**Pseudomonas aeruginosa fabI (Enoyl-[acyl-carrier-protein] reductase [NADH] FabI)**

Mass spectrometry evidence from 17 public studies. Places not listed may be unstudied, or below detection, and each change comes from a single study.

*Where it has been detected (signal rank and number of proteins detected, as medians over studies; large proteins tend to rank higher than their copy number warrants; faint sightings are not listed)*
• cultured cells (Pseudomonas aeruginosa with Pseudomonas phage WCHPA-P1)	no. 370 of 3400 (1 study)
• cultured cells (Pseudomonas aeruginosa with Pseudomonas phage phiKZ)	no. 870 of 3000 (2 studies, 630 to 1100)
• cultured cells	no. 850 of 2800 (14 studies, middle half 650 to 1100)
• intracellular in epithelial cells (Pseudomonas aeruginosa with Homo sapiens)	no. 2700 of 4200 (1 study)

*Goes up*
• Pseudomonas aeruginosa UCBPP-PA14 cells in MOPS minimal medium | nutrient-replete growth vs 48 h nitrogen starvation | 1.8x (n=4)

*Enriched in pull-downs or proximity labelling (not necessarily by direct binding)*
• probe-labelled, biotin-enriched proteins from Pseudomonas aeruginosa PAO1 cells | heme probe IW28 vs DMSO | 2.2x (n=4)